== Eukaryotic translation initiation factor 4C (eif1axa) in Danio rerio [Q5XJR0] ==

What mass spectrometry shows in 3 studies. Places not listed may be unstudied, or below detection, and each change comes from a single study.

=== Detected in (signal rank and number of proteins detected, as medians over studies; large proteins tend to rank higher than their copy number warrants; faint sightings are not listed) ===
* larva | no. 2500 of 6000 (1 study)
* PAC2 cells | no. 2600 of 6400 (1 study)
* larval trunk | no. 3500 of 6800 (1 study)

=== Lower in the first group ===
* day 14 (stationary phase) vs day 8 (exponential phase) [zebrafish PAC2 embryonic cell line cultured cells]: 2.2× (n=4)